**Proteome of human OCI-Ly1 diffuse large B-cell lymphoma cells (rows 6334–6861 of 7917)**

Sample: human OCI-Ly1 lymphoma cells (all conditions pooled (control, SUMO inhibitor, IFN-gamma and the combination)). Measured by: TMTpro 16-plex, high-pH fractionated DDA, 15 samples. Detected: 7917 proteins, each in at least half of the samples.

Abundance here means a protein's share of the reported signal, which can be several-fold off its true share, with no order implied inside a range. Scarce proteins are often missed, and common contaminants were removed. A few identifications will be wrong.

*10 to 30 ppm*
• PRA1 family protein (A6NM71)
• Aminoacylase-1 (ACY1)
• Disintegrin and metalloproteinase domain-containing protein 15 (ADAM15)
• Probable inactive tRNA-specific adenosine deaminase-like protein 3 (ADAT3)
• ADP-ribosylhydrolase like 1 (ADPRHL1)
• Type-1 angiotensin II receptor-associated protein (AGTRAP)
• Transcription factor Gibbin (AHDC1)
• Aryl hydrocarbon receptor (AHR)
• AFG2-interacting ribosome maturation factor (AIRIM)
• Dol-P-Glc:Glc(2)Man(9)GlcNAc(2)-PP-Dol alpha-1,2-glucosyltransferase (ALG10B/ALG10)
• Alpha-ketoglutarate-dependent dioxygenase alkB homolog 7, mitochondrial (ALKBH7)
• N-acetylglucosamine-6-phosphate deacetylase (AMDHD2)
• Ankyrin repeat and LEM domain-containing protein 1 (ANKLE1)
• Anoctamin-6 (ANO6)
• Adenine nucleotide translocase lysine N-methyltransferase (ANTKMT)
• AP-1 complex subunit sigma-2 (AP1S2)
• AP-4 complex subunit sigma-1 (AP4S1)
• Rho GTPase-activating protein 12 (ARHGAP12)
• ADP-ribosylation factor-like protein 5A (ARL5A)
• Sarcoplasmic/endoplasmic reticulum calcium ATPase regulator ARLN (ARLN)
• Armadillo repeat-containing protein 7 (ARMC7)
• Arpin (ARPIN/AP3S2)
• Arylsulfatase A (ARSA)
• Arylsulfatase B (ARSB)
• Protein ARV1 (ARV1)
• Asparagine synthetase domain-containing protein 1 (ASNSD1)
• Activating transcription factor 7-interacting protein 2 (ATF7IP2)
• Beclin 1-associated autophagy-related key regulator (ATG14)
• Sodium/potassium-transporting ATPase subunit beta-1 (ATP1B1)
• ATP synthase subunit C lysine N-methyltransferase (ATPSCKMT)
• Axin-1 (AXIN1)
• Beta-2-microglobulin (B2M)
• Beta-1,4-galactosyltransferase 1 (B4GALT1)
• Beta-1,4-galactosyltransferase 4 (B4GALT4)
• Beta-1,4-glucuronyltransferase 1 (B4GAT1)
• Bcl-2 homologous antagonist/killer (BAK1)
• Bcl-2-like protein 12 (BCL2L12)
• B-cell CLL/lymphoma 7 protein family member B (BCL7B)
• B-cell CLL/lymphoma 9-like protein (BCL9L)
• BCLAF1 and THRAP3 family member 3 (BCLAF3)
• BRD4-interacting chromatin-remodeling complex-associated protein-like (BICRAL)
• Bridge-like lipid transfer protein family member 1 (BLTP1)
• Bcl-2-modifying factor (BMF)
• BLOC-1-related complex subunit 8 (BORCS8)
• Transcription factor IIIB 50 kDa subunit (BRF2)
• BRI3-binding protein (BRI3BP)
• BTB/POZ domain-containing protein 1 (BTBD1)
• Uncharacterized protein C15orf61 (C15orf61)
• C2 domain-containing protein 3 (C2CD3)
• C2 calcium-dependent domain-containing protein 4C (C2CD4C)
• UPF0538 protein C2orf76 (C2orf76)
• Uncharacterized protein C3orf38 (C3orf38)
• Uncharacterized protein C8orf76 (C8orf76/ZHX1-C8orf76)
• Guanine nucleotide exchange factor C9orf72 (C9orf72)
• Uncharacterized protein C9orf85 (C9orf85)
• Calmodulin-lysine N-methyltransferase (CAMKMT)
• Caspase recruitment domain-containing protein 19 (CARD19)
• Zinc finger protein castor homolog 1 (CASZ1)
• Protein CBFA2T2 (CBFA2T2)
• Coiled-coil domain-containing protein 138 (CCDC138)
• Thyroid transcription factor 1-associated protein 26 (CCDC59)
• G1/S-specific cyclin-D3 (CCND3)
• G1/S-specific cyclin-E1 (CCNE1)
• Cyclin-F (CCNF)
• Cyclin-T2 (CCNT2)
• Cyclin-Y-like protein 1 (CCNYL1)
• Centriole, cilia and spindle-associated protein (CCSAP)
• CD82 antigen (CD82)
• CD99 antigen (CD99)
• CD99 antigen-like protein 2 (CD99L2)
• Cyclin-dependent kinase 11A (CDK11A)
• Cyclin-dependent kinase inhibitor 1B (CDKN1B)
• Cerebellar degeneration-related protein 2 (CDR2)
• Cell surface hyaluronidase CEMIP2 (CEMIP2)
• Cell cycle exit and neuronal differentiation protein 1 (CEND1)
• Centrosomal protein of 162 kDa (CEP162)
• Centrosomal protein of 164 kDa (CEP164)
• Cilia- and flagella-associated protein 410 (CFAP410)
• Cyclic GMP-AMP synthase (CGAS)
• Cell growth regulator with RING finger domain protein 1 (CGRRF1)
• Cysteine-rich hydrophobic domain-containing protein 2 (CHIC2/CHIC1)
• Rab proteins geranylgeranyltransferase component A 2 (CHML)
• Carbohydrate sulfotransferase 14 (CHST14)
• Chondroitin sulfate synthase 1 (CHSY1)
• Chromosome transmission fidelity protein 8 homolog (CHTF8)
• Cytosolic iron-sulfur assembly component 3 (CIAO3)
• Cyclin-dependent kinase 2-interacting protein (CINP)
• Chemokine-like factor (CKLF)
• Metal transporter CNNM4 (CNNM4)
• Collagen alpha-1(I) chain (COL1A1)
• Collagen alpha-3(IX) chain (COL9A3)
• COMM domain-containing protein 2 (COMMD2)
• E3 ubiquitin-protein ligase COP1 (COP1)
• Coordinator of PRMT5 and differentiation stimulator (COPRS)
• Ubiquinone biosynthesis monooxygenase COQ6, mitochondrial (COQ6)
• Cytochrome c oxidase assembly protein COX11, mitochondrial (COX11)
• Cytochrome c oxidase assembly protein COX20, mitochondrial (COX20)
• Cytochrome c oxidase subunit 7A2, mitochondrial (COX7A2)
• Ciliogenesis and planar polarity effector 1 (CPLANE1)
• DNA-directed RNA polymerase III subunit RPC9 (CRCP)
• Cyclic AMP-responsive element-binding protein 5 (CREB5)
• Cysteine-rich PDZ-binding protein (CRIPT)
• CREB-regulated transcription coactivator 1 (CRTC1)
• Cryptochrome-2 (CRY2)
• Casein kinase I isoform gamma-2 (CSNK1G2)
• Casein kinase I isoform gamma-3 (CSNK1G3)
• Cysteine and glycine-rich protein 2 (CSRP2)
• Cathepsin B (CTSB)
• Cytoplasmic tRNA 2-thiolation protein 1 (CTU1)
• NADH-cytochrome b5 reductase 2 (CYB5R2)
• Cytohesin-2 (CYTH2)
• Diacylglycerol lipase-beta (DAGLB)
• DDB1- and CUL4-associated factor 15 (DCAF15)
• DDB1- and CUL4-associated factor 16 (DCAF16)
• DCN1-like protein 4 (DCUN1D4)
• Epithelial discoidin domain-containing receptor 1 (DDR1)
• DENN domain-containing protein 5A (DENND5A)
• DEP domain-containing protein 1A (DEPDC1)
• Cyclin-D-binding Myb-like transcription factor 1 (DMTF1)
• DnaJ homolog subfamily A member 4 (DNAJA4)
• DnaJ homolog subfamily B member 5 (DNAJB5)
• DnaJ homolog subfamily C member 12 (DNAJC12)
• DnaJ homolog subfamily C member 30, mitochondrial (DNAJC30)
• Docking protein 1 (DOK1)
• Dolichyldiphosphatase 1 (DOLPP1)
• Protein DPCD (DPCD)
• Diphthamide biosynthesis protein 3 (DPH3)
• Desmocollin-2 (DSC2)
• D-aminoacyl-tRNA deacylase 2 (DTD2)
• tRNA-uridine aminocarboxypropyltransferase 1 (DTWD1)
• tRNA-uridine aminocarboxypropyltransferase 2 (DTWD2)
• E3 ubiquitin-protein ligase DZIP3 (DZIP3)
• Transcription factor E2F6 (E2F6)
• 3-beta-hydroxysteroid-Delta(8),Delta(7)-isomerase (EBP)
• Early estrogen-induced gene 1 protein (EEIG1)
• Ephrin-B1 (EFNB1)
• ETS-related transcription factor Elf-4 (ELF4)
• Very long chain fatty acid elongase 5 (ELOVL5)
• Band 4.1-like protein 5 (EPB41L5)
• Epiplakin (EPPK1)
• Ergosterol biosynthetic protein 28 homolog (ERG28)
• Steroid hormone receptor ERR1 (ESRRA)
• ETS translocation variant 3 (ETV3)
• Transcription factor ETV6 (ETV6)
• EVI5-like protein (EVI5L)
• Oxaloacetate tautomerase FAHD1, mitochondrial (FAHD1)
• Protein FAM117B (FAM117B)
• Protein FAM118A (FAM118A)
• Protein FAM133B (FAM133B)
• Protein FAM168A (FAM168A)
• Protein FAM185A (FAM185A)
• Protein FAM193A (FAM193A)
• Protein FAM221A (FAM221A)
• Protein FAM222B (FAM222B)
• Protein FAM3A (FAM3A)
• F-box/LRR-repeat protein 3 (FBXL3)
• F-box only protein 10 (FBXO10)
• F-box only protein 42 (FBXO42)
• F-box only protein 46 (FBXO46)
• F-box only protein 9 (FBXO9)
• F-box/WD repeat-containing protein 9 (FBXW9)
• Ferredoxin-2, mitochondrial (FDX2)
• Protein fem-1 homolog A (FEM1A)
• Bis(5'-adenosyl)-triphosphatase (FHIT)
• Polyphosphoinositide phosphatase (FIG4)
• Flt3-interacting zinc finger protein 1 (FIZ1)
• Filamin-B (FLNB)
• FLYWCH family member 2 (FLYWCH2)
• Forkhead box protein O3 (FOXO3)
• Forkhead box protein P4 (FOXP4)
• Fizzy-related protein homolog (FZR1)
• Galactose-1-phosphate uridylyltransferase (GALT)
• Gigaxonin (GAN)
• FAD-linked sulfhydryl oxidase ALR (GFER)
• Glutaredoxin-2, mitochondrial (GLRX2)
• Guanine nucleotide-binding protein G(I)/G(S)/G(O) subunit gamma-7 (GNG7)
• N-acetylglucosamine-1-phosphotransferase subunit gamma (GNPTG)
• RAB6-interacting golgin (GORAB)
• Glycerol-3-phosphate acyltransferase 1, mitochondrial (GPAM)
• GPN-loop GTPase 1 (GPN1)
• GPN-loop GTPase 2 (GPN2)
• GPN-loop GTPase 3 (GPN3)
• N-arachidonyl glycine receptor (GPR18)
• Golgi pH regulator A (GPR89A/GPR89B)
• G-protein-signaling modulator 2 (GPSM2)
• GrpE protein homolog 2, mitochondrial (GRPEL2)
• General transcription factor 3C polypeptide 6 (GTF3C6)
• Histone H1.2 (H1-2)
• HEAT repeat-containing protein 6 (HEATR6)
• Histone H4 transcription factor (HINFP)
• Homeobox-containing protein 1 (HMBOX1)
• High mobility group protein HMG-I/HMG-Y (HMGA1)
• Protein Hook homolog 2 (HOOK2)
• 4-hydroxyphenylpyruvate dioxygenase-like protein (HPDL)
• BLOC-3 complex member HPS4 (HPS4)
• Activator of apoptosis harakiri (HRK)
• HCLS1-binding protein 3 (HS1BP3)
• Estradiol 17-beta-dehydrogenase 11 (HSD17B11)
• Heat shock-related 70 kDa protein 2 (HSPA2)
• Interferon alpha-inducible protein 27, mitochondrial (IFI27)
• Interferon alpha/beta receptor 2 (IFNAR2)
• Intraflagellar transport protein 122 homolog (IFT122)
• Intraflagellar transport protein 20 homolog (IFT20)
• Immunoglobulin lambda-like polypeptide 5 (IGLL5/IGLC1)
• Inhibitor of nuclear factor kappa-B kinase subunit epsilon (IKBKE)
• Zinc finger protein Pegasus (IKZF5)
• Mitochondrial inner membrane protease subunit 1 (IMMP1L)
• Inhibitor of growth protein 1 (ING1)
• Inhibitor of growth protein 4 (ING4)
• INO80 complex subunit E (INO80E)
• Inositol polyphosphate multikinase (IPMK)
• Actin-binding protein IPP (IPP)
• Inositol-pentakisphosphate 2-kinase (IPPK)
• Inositol-tetrakisphosphate 1-kinase (ITPK1)
• Inositol 1,4,5-trisphosphate receptor-interacting protein (ITPRIP)
• Protein jagunal homolog 1 (JAGN1)
• Josephin-1 (JOSD1)
• Jerky protein homolog-like (JRKL)
• Transcription factor JunD (JUND)
• KAT8 regulatory NSL complex subunit 2 (KANSL2)
• Kelch repeat and BTB domain-containing protein 8 (KBTBD8)
• Delayed-rectifier potassium channel regulatory subunit KCNS2 (KCNS2/KCNS1)
• BTB/POZ domain-containing protein KCTD2 (KCTD2)
• BTB/POZ domain-containing protein KCTD20 (KCTD20)
• BTB/POZ domain-containing protein KCTD9 (KCTD9)
• Bifunctional peptidase and arginyl-hydroxylase JMJD5 (KDM8)
• Dyslexia-associated protein KIAA0319-like protein (KIAA0319L)
• Krueppel-like factor 16 (KLF16)
• Histone-lysine N-methyltransferase 2D (KMT2D)
• EKC/KEOPS complex subunit LAGE3 (LAGE3)
• Lysosome-associated membrane glycoprotein 3 (LAMP3)
• Xylosyl- and glucuronyltransferase LARGE1 (LARGE1)
• La-related protein 1B (LARP1B)
• Serine/threonine-protein kinase LATS1 (LATS1)
• LHFPL tetraspan subfamily member 2 protein (LHFPL2)
• Phospholysine phosphohistidine inorganic pyrophosphate phosphatase (LHPP)
• Lysosomal acid lipase/cholesteryl ester hydrolase (LIPA)
• Phosphatidate phosphatase LPIN3 (LPIN3)
• Leucine-rich repeat and coiled-coil domain-containing protein 1 (LRRCC1)
• Protein LTO1 homolog (LTO1)
• LysM and putative peptidoglycan-binding domain-containing protein 3 (LYSMD3)
• Metastasis-associated in colon cancer protein 1 (MACC1)
• MAD2L1-binding protein (MAD2L1BP)
• Mitochondrial assembly of ribosomal large subunit protein 1 (MALSU1)
• Mitogen-activated protein kinase kinase kinase 11 (MAP3K11)
• Mitogen-activated protein kinase kinase kinase 8 (MAP3K8)
• Mitogen-activated protein kinase kinase kinase kinase 3 (MAP4K3)
• MAPK-interacting and spindle-stabilizing protein-like (MAPK1IP1L)
• MAP kinase-activated protein kinase 3 (MAPKAPK3)
• Metallo-beta-lactamase domain-containing protein 1 (MBLAC1)
• Muscleblind-like protein 3 (MBNL3)
• Cell surface glycoprotein MUC18 (MCAM)
• Mucolipin-2 (MCOLN2)
• Mediator of RNA polymerase II transcription subunit 7 (MED7)
• 12S rRNA N(4)-cytidine methyltransferase METTL15 (METTL15)
• Histidine protein methyltransferase 1 homolog (METTL18)
• RNA-binding protein MEX3D (MEX3D)
• Hippocampus abundant transcript-like protein 1 (MFSD14B)
• Major facilitator superfamily domain-containing protein 8 (MFSD8)
• Alpha-1,3-mannosyl-glycoprotein 2-beta-N-acetylglucosaminyltransferase (MGAT1)
• Glutathione S-transferase 3, mitochondrial (MGST3)
• Mitochondrial dynamics protein MID49 (MIEF2)
• Mesoderm induction early response protein 2 (MIER2)
• Ubiquitin carboxyl-terminal hydrolase MINDY-2 (MINDY2)
• Ubiquitin carboxyl-terminal hydrolase MINDY-3 (MINDY3)
• Myeloid leukemia factor 2 (MLF2)
• Protein MMP24OS (MMP24OS)
• M-phase phosphoprotein 9 (MPHOSPH9)
• 3-mercaptopyruvate sulfurtransferase (MPST)
• Mitochondrial inner membrane protein Mpv17 (MPV17)
• Large ribosomal subunit protein bL32m (MRPL32)
• Large ribosomal subunit protein bL35m (MRPL35)
• Magnesium transporter MRS2 homolog, mitochondrial (MRS2)
• Myb/SANT-like DNA-binding domain-containing protein 7 (MSANTD7)
• Male-specific lethal 1 homolog (MSL1)
• NADH-ubiquinone oxidoreductase chain 1 (MT-ND1)
• NADH-ubiquinone oxidoreductase chain 5 (MT-ND5)
• Metallothionein-1E (MT1E)
• Mitochondrial translation release factor in rescue (MTRFR)
• Metaxin-3 (MTX3)
• Transcriptional activator Myb (MYB)
• Myosin-1 (MYH1)
• Myogenesis-regulating glycosidase (MYORG)
• N-alpha-acetyltransferase 30 (NAA30)
• N-alpha-acetyltransferase 80 (NAA80)
• NGFI-A-binding protein 1 (NAB1)
• ATP-dependent (S)-NAD(P)H-hydrate dehydratase (NAXD)
• Neurobeachin-like protein 1 (NBEAL1)
• NEDD4 family-interacting protein 1 (NDFIP1)
• Arginine-hydroxylase NDUFAF5, mitochondrial (NDUFAF5)
• Sialidase-1 (NEU1)
• NF-kappa-B inhibitor-like protein 1 (NFKBIL1)
• NLR family CARD domain-containing protein 3 (NLRC3)
• Nucleoside diphosphate kinase 6 (NME6)
• Nuclear receptor subfamily 2 group C member 1 (NR2C1)
• Nuclear receptor 2C2-associated protein (NR2C2AP)
• Endonuclease III-like protein 1 (NTHL1)
• Cytosolic Fe-S cluster assembly factor NUBP2 (NUBP2)
• 8-oxo-dGDP phosphatase NUDT18 (NUDT18)
• Numb-like protein (NUMBL)
• Nucleoredoxin (NXN)
• 2-oxoglutarate and iron-dependent oxygenase domain-containing protein 2 (OGFOD2)
• N-glycosylase/DNA lyase (OGG1)
• Protein orai-2 (ORAI2)
• Oxysterol-binding protein-related protein 7 (OSBPL7)
• tRNA N6-adenosine threonylcarbamoyltransferase, mitochondrial (OSGEPL1)
• OTU domain-containing protein 3 (OTUD3)
• Oxidation resistance protein 1 (OXR1)
• P2X purinoceptor 4 (P2RX4)
• ATPase PAAT (PAAT)
• Phenylalanine-4-hydroxylase (PAH)
• Paralemmin-1 (PALM)
• Pantothenate kinase 3 (PANK3)
• Pannexin-1 (PANX1)
• Partitioning defective 6 homolog alpha (PARD6A)
• Protein-L-isoaspartate O-methyltransferase domain-containing protein 1 (PCMTD1)
• Phosducin-like protein (PDCL)
• Peroxisome assembly protein 12 (PEX12)
• CDP-diacylglycerol--glycerol-3-phosphate 3-phosphatidyltransferase, mitochondrial (PGS1)
• Polyhomeotic-like protein 2 (PHC2)
• PHD finger protein 19 (PHF19)
• Phytanoyl-CoA dioxygenase, peroxisomal (PHYH)
• Phytanoyl-CoA dioxygenase domain-containing protein 1 (PHYHD1)
• GPI alpha-1,2-mannosyltransferase 3 (PIGB)
• Phosphatidylinositol N-acetylglucosaminyltransferase subunit H (PIGH)
• Membrane-associated phosphatidylinositol transfer protein 2 (PITPNM2)
• Pleckstrin homology domain-containing family A member 3 (PLEKHA3)
• Pleckstrin homology domain-containing family B member 2 (PLEKHB2)
• Polyisoprenoid diphosphate/phosphate phosphohydrolase PLPP6 (PLPP6)
• Phosphomannomutase 1 (PMM1)
• Patatin-like phospholipase domain-containing protein 4 (PNPLA4)
• Podocalyxin (PODXL)
• DNA polymerase subunit gamma-2 (POLG2)
• DNA polymerase theta (POLQ)
• DNA-directed RNA polymerases I, II, and III subunit RPABC2 (POLR2F)
• Serum paraoxonase/arylesterase 2 (PON2)
• Protein phosphatase 1 regulatory subunit 35 (PPP1R35)
• Protein phosphatase 1 regulatory subunit 3D (PPP1R3D)
• Lysosomal thioesterase PPT2 (PPT2)
• Protein phosphatase PTC7 homolog (PPTC7)
• PRELI domain-containing protein 1, mitochondrial (PRELID1)
• 5'-AMP-activated protein kinase subunit beta-1 (PRKAB1)
• Protein kinase C beta type (PRKCB)
• Protein arginine N-methyltransferase 6 (PRMT6)
• Proline/serine-rich coiled-coil protein 1 (PSRC1)
• Protein tyrosine phosphatase type IVA 1 (PTP4A1)
• Ras-related protein Rab-39A (RAB39A)
• Ras-related protein Rab-39B (RAB39B)
• Ras-related protein Rab-3D (RAB3D)
• Guanine nucleotide exchange factor MSS4 (RABIF)
• DNA repair protein RAD51 homolog 3 (RAD51C)
• Cell cycle checkpoint control protein RAD9A (RAD9A)
• RNA guanine-N7 methyltransferase activating subunit (RAMAC/RAMACL)
• Ras-related protein Rap-2a (RAP2A)
• Ras-associated and pleckstrin homology domains-containing protein 1 (RAPH1)
• Ras association domain-containing protein 3 (RASSF3)
• RB-associated KRAB zinc finger protein (RBAK)
• RCC1 domain-containing protein 1 (RCCD1)
• N-acylglucosamine 2-epimerase (RENBP)
• RAB6A-GEF complex partner protein 2 (RGP1)
• Regulator of G-protein signaling 19 (RGS19)
• Inactive rhomboid protein 2 (RHBDF2)
• E3 ubiquitin-protein ligase RING1 (RING1)
• E3 ubiquitin-protein ligase RNF115 (RNF115)
• E3 ubiquitin-protein ligase RNF138 (RNF138)
• E3 ubiquitin-protein ligase RNF181 (RNF181)
• E3 ubiquitin-protein ligase RNF185 (RNF185)
• E3 ubiquitin-protein ligase RNF187 (RNF187)
• E3 ubiquitin-protein ligase RNF19A (RNF19A)
• E3 ubiquitin-protein ligase RNF19B (RNF19B)
• E3 ubiquitin-protein ligase RING2 (RNF2)
• E3 ubiquitin-protein ligase RNF216 (RNF216)
• E3 ubiquitin-protein ligase RNF5 (RNF5)
• Reactive oxygen species modulator 1 (ROMO1)
• RPA-interacting protein (RPAIN)
• Small ribosomal subunit protein uS14 (RPS29)
• Ribosomal protein S6 kinase delta-1 (RPS6KC1)
• Rhotekin-2 (RTKN2)
• RUS family member 1 (RUSF1)
• Sphingosine 1-phosphate receptor 2 (S1PR2)
• Sphingosine 1-phosphate receptor 4 (S1PR4)
• Histone deacetylase complex subunit SAP30L (SAP30L)
• SAYSvFN domain-containing protein 1 (SAYSD1)
• Sodium channel modifier 1 (SCNM1)
• Succinate dehydrogenase assembly factor 3, mitochondrial (SDHAF3)
• Vesicle-trafficking protein SEC22a (SEC22A)
• Septin-8 (SEPTIN8)
• SEC14 domain and spectrin repeat-containing protein 1 (SESTD1)
• Histone-lysine N-methyltransferase SETD1B (SETD1B)
• Scm-like with four MBT domains protein 1 (SFMBT1)
• Sideroflexin-2 (SFXN2)
• SH2B adapter protein 1 (SH2B1)
• E3 ubiquitin-protein ligase SIAH1 (SIAH1)
• Signaling threshold-regulating transmembrane adapter 1 (SIT1)
• Apoptosis regulatory protein Siva (SIVA1)
• SLAIN motif-containing protein 1 (SLAIN1)
• Monocarboxylate transporter 2 (SLC16A7)
• Solute carrier family 23 member 2 (SLC23A2)
• Mitochondrial nicotinamide adenine dinucleotide transporter SLC25A51 (SLC25A51/SLC25A52)
• Solute carrier family 2, facilitated glucose transporter member 6 (SLC2A6)
• Proton-coupled zinc antiporter SLC30A9, mitochondrial (SLC30A9)
• CMP-sialic acid transporter (SLC35A1)
• Metal cation symporter ZIP8 (SLC39A8)
• Sodium/hydrogen exchanger 1 (SLC9A1)
• Sodium/hydrogen exchanger 6 (SLC9A6)
• Guanine nucleotide exchange protein SMCR8 (SMCR8)
• Smoothelin (SMTN)
• E3 ubiquitin-protein ligase SMURF2 (SMURF2)
• Synaptosomal-associated protein 47 (SNAP47)
• SNF-related serine/threonine-protein kinase (SNRK)
• U11/U12 small nuclear ribonucleoprotein 35 kDa protein (SNRNP35)
• Sorting nexin-11 (SNX11)
• Sorting nexin-19 (SNX19)
• Sine oculis-binding protein homolog (SOBP)
• Suppressor of cytokine signaling 1 (SOCS1)
• Leukosialin (SPN)
• Speckle-type POZ protein (SPOP)
• Signal peptide peptidase-like 2A (SPPL2A)
• DNA-dependent metalloprotease SPRTN (SPRTN)
• SPRY domain-containing protein 7 (SPRYD7)
• Sterol regulatory element-binding protein 1 (SREBF1)
• Protein SREK1IP1 (SREK1IP1)
• SS18-like protein 2 (SS18L2)
• Single-stranded DNA-binding protein 2 (SSBP2)
• Translocon-associated protein subunit gamma (SSR3)
• Steryl-sulfatase (STS)
• Serine/threonine/tyrosine-interacting protein (STYX)
• Small ubiquitin-related modifier 2 (SUMO2)
• Surfeit locus protein 1 (SURF1)
• Surfeit locus protein 2 (SURF2)
• Sushi domain-containing protein 6 (SUSD6)
• Histone-lysine N-methyltransferase SUV39H2 (SUV39H2)
• Tapasin-related protein (TAPBPL)
• TBC1 domain family member 7 (TBC1D7)
• Transcription elongation factor A N-terminal and central domain-containing protein 2 (TCEANC2)
• T-complex protein 11-like protein 1 (TCP11L1)
• Transcriptional enhancer factor TEF-3 (TEAD4)
• Terminal nucleotidyltransferase 4A (TENT4A)
• Testis-expressed protein 2 (TEX2)
• Transcription factor E3 (TFE3)
• THAP domain-containing protein 7 (THAP7)
• U6 snRNA (guanine-N(2))-methyltransferase THUMPD2 (THUMPD2)
• Rho guanine nucleotide exchange factor TIAM1 (TIAM1)
• Treslin (TICRR)
• Transmembrane and coiled-coil domain-containing protein 4 (TMCO4)
• Transmembrane and coiled-coil domain-containing protein 6 (TMCO6)
• Porimin (TMEM123)
• Complex I assembly factor TMEM126B, mitochondrial (TMEM126B)
• Transmembrane protein 128 (TMEM128)
• Transmembrane protein 39B (TMEM39B)
• Transmembrane protein 50B (TMEM50B)
• Mechanosensitive cation channel TMEM63A (TMEM63A)
• Transmembrane protein 65 (TMEM65)
• Transmembrane protein 9B (TMEM9B)
• Thymosin beta-10 (TMSB10)
• Tumor necrosis factor receptor superfamily member 17 (TNFRSF17)
• Mitochondrial import receptor subunit TOM40B (TOMM40L)
• Thiamine pyrophosphokinase 1 (TPK1)
• Taperin (TPRN)
• E3 ubiquitin-protein ligase TRAIP (TRAIP)
• Trafficking protein particle complex subunit 6A (TRAPPC6A)
• Thyroid receptor-interacting protein 6 (TRIP6)
• tRNA wybutosine-synthesizing protein 2 homolog (TRMT12)
• TSC22 domain family protein 1 (TSC22D1)
• Tetratricopeptide repeat protein 17 (TTC17)
• Tetratricopeptide repeat protein 9A (TTC9)
• Tetratricopeptide repeat protein 9C (TTC9C)
• Alpha-tocopherol transfer protein-like (TTPAL)
• Tubulin alpha-1C chain (TUBA1C)
• Tubulin epsilon chain (TUBE1)
• Tumor suppressor candidate 2 (TUSC2)
• Twinkle mtDNA helicase (TWNK)
• Ubiquitin-conjugating enzyme E2 B (UBE2B)
• E3 ubiquitin-protein ligase E3D (UBE3D)
• UBX domain-containing protein 8 (UBXN8)
• Serine/threonine-protein kinase ULK1 (ULK1)
• Ubiquinol-cytochrome c reductase complex assembly factor 4 (UQCC4)
• Ubiquinol-cytochrome c reductase complex assembly factor 6 (UQCC6)
• U6 snRNA phosphodiesterase 1 (USB1)
• Ubiquitin carboxyl-terminal hydrolase 20 (USP20)
• Ubiquitin carboxyl-terminal hydrolase 38 (USP38)
• Vesicle-associated membrane protein 2 (VAMP2)
• Vesicle-associated membrane protein 3 (VAMP3)
• von Hippel-Lindau disease tumor suppressor (VHL)
• Pre-B lymphocyte protein 3 (VPREB3)
• Vacuolar protein sorting-associated protein 37A (VPS37A)
• Vacuolar protein sorting-associated protein 37C (VPS37C)
• Actin-binding protein WASF1 (WASF1)
• WASP homolog-associated protein with actin, membranes and microtubules (WHAMM)
• WAS/WASL-interacting protein family member 2 (WIPF2)
• DNA repair protein complementing XP-A cells (XPA)
• Solute carrier family 53 member 1 (XPR1)
• Protein YAE1 homolog (YAE1)
• Protein YIF1B (YIF1B)
• Protein YIPF1 (YIPF1)
• Probable splicing factor YJU2B (YJU2B)
• Zinc finger B-box domain-containing protein 1 (ZBBX)
• Zinc finger BED domain-containing protein 4 (ZBED4)
• Zinc finger BED domain-containing protein 5 (ZBED5)
• Zinc finger and BTB domain-containing protein 2 (ZBTB2)
• Zinc finger and BTB domain-containing protein 39 (ZBTB39)
• Zinc finger and BTB domain-containing protein 5 (ZBTB5)
• Zinc finger and BTB domain-containing protein 7A (ZBTB7A)
• rRNA N(6)-adenosine-methyltransferase ZCCHC4 (ZCCHC4)
• Palmitoyltransferase ZDHHC13 (ZDHHC13)
• Zinc finger protein 41 homolog (ZFP41)
• Protrudin (ZFYVE27)
• Zinc finger MYM-type protein 5 (ZMYM5)
• Zinc finger protein 100 (ZNF100)
• Zinc finger protein 124 (ZNF124)
• Zinc finger protein 136 (ZNF136)
• Zinc finger protein 174 (ZNF174)
• Zinc finger protein 260 (ZNF260)
• Zinc finger protein 317 (ZNF317)
• Zinc finger protein 324A (ZNF324)
• Zinc finger protein 446 (ZNF446)
• Zinc finger protein 526 (ZNF526)
• Zinc finger protein 564 (ZNF564)
• Zinc finger protein 567 (ZNF567)
• Zinc finger protein 593 (ZNF593)
• Zinc finger protein 611 (ZNF611)
• Zinc finger protein 771 (ZNF771)
• Zinc finger protein 787 (ZNF787)
• Zinc finger protein 85 (ZNF85)
• Zinc finger protein 91 (ZNF91)
• E3 ubiquitin-protein ligase ZNRF2 (ZNRF2)
• Zinc finger and SCAN domain-containing protein 5A (ZSCAN5A)
• Zinc finger protein ZXDC (ZXDC)